**Arabidopsis thaliana UXS1 (UDP-glucuronic acid decarboxylase 1)**

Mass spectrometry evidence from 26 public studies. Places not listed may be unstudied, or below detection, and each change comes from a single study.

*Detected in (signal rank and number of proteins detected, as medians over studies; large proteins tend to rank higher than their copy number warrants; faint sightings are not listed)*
  mature pollen; #960 of 3700 (1 study)
  cell suspension culture; #1300 of 4800 (1 study)
  cultured cells; #1700 of 5100 (2 studies, 1000 to 2400)
  leaf; #1600 of 3800 (2 studies, 900 to 2200)
  seedling; #1900 of 4900 (8 studies, middle half 1700 to 2000)
  seed; #2700 of 7800 (1 study)
  root; #2500 of 6200 (4 studies, 400 to 3000)
  whole plant; #2800 of 4600 (5 studies, 2100 to 3800)

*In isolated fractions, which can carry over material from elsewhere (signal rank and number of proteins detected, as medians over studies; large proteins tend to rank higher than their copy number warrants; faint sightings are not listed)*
  root, plasma membrane; #350 of 4800 (1 study)
  seed, monosomes; #820 of 6300 (1 study)
  seed, polysomes; #910 of 5300 (1 study)

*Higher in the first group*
  phosphate vs phosphate-starved — Arabidopsis thaliana suspension cell cultures — 1.6× (n=4)

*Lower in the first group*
  imbibed (48 h) vs after-ripened seeds, monosomal fraction — seeds of Arabidopsis thaliana accession Cvi-0 — 6.1× (n=3)
  Cvi-0 vs Col-0, imbibed seeds, monosomal fraction — seeds of Arabidopsis thaliana accession Cvi-0 vs seeds of Arabidopsis thaliana accession Col-0 — 4.2× (n=3)
  Cvi-0 vs Col-0, imbibed seeds, polysomal fraction — seeds of Arabidopsis thaliana accession Cvi-0 vs seeds of Arabidopsis thaliana accession Col-0 — 4.1× (n=3)
  24 h white light vs 0 h (etiolated) — whole seedlings of Arabidopsis thaliana Col-0 grown 3 days in the dark — 1.6× (n=3)

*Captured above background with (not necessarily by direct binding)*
  SPL-GFP anti-GFP pull-down vs input — anti-GFP pull-downs from nuclear extracts of induced inflorescences of Arabidopsis thaliana pSPL:SPL-GFP pAP1:AP1-GR ap1 cal plants at 9 days after induction vs nuclear extracts of induced inflorescences of Arabidopsis thaliana pSPL:SPL-GFP pAP1:AP1-GR ap1 cal plants at 9 days after induction — 28× (n=4)